**MAB_0176 (Antigen 85-A), Mycobacteroides abscessus [B1MEL2]**

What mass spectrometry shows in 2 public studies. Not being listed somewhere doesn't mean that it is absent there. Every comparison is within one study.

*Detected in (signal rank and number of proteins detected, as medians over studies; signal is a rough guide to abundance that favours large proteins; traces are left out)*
- cultured cells [no. 11 of 2700 (1 study)]

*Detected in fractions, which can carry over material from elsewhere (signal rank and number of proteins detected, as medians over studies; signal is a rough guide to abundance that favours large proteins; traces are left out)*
- cultured cells, extracellular vesicles [no. 6 of 89 (1 study)]
- 16HBE14o- cells, microvesicles (Homo sapiens with Mycobacteroides abscessus) [no. 100 of 4500 (1 study)]